## Replication factor C subunit 2 (RFC2), Bos taurus

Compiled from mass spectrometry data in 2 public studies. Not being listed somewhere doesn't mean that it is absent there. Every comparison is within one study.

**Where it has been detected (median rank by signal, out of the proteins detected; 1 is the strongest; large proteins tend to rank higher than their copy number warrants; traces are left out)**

MDBK cells [no. 2100 of 3100 (1 study)]
MDBK cells (Bos taurus with Caprine alphaherpesvirus 1) [no. 2200 of 3100 (1 study)]

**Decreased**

conventional differentiation medium vs undifferentiated myoblasts in myoblast medium — primary bovine myoblast lines derived from skeletal muscle and expanded in culture — 1.4× (n=2)